Title: Pseudomonas aeruginosa dhcA (3-oxoadipate CoA-transferase)

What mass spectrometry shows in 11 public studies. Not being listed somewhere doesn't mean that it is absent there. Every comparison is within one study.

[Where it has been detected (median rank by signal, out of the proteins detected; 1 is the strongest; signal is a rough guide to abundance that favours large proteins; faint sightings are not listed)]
* cultured cells — #690 of 2800 (9 studies, middle half 400 to 1200)
* cultured cells (Pseudomonas aeruginosa with Pseudomonas phage phiKZ) — #1400 of 3000 (2 studies, 580 to 2200)

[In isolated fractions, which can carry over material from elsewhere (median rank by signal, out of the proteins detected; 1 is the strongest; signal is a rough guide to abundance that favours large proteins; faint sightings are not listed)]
* cultured cells, soluble fraction — #420 of 2200 (1 study)

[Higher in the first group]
* hydrogen peroxide (2 h) vs untreated 2 h control [Pseudomonas aeruginosa clinical isolate LESB58 grown in cation-adjusted Mueller-Hinton broth]: 1.6x (n=4)

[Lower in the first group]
* carbenicillin (4 h) vs untreated 4 h control [Pseudomonas aeruginosa clinical isolate LESB58 grown in cation-adjusted Mueller-Hinton broth]: 1.8x (n=4)
* oxaborole-resistant mutant 7 vs wild type [Pseudomonas aeruginosa cultured in LB medium to early stationary phase]: 1.7x (n=4)
* oxaborole-resistant mutant 11 vs wild type [Pseudomonas aeruginosa cultured in LB medium to early stationary phase]: 1.6x (n=4)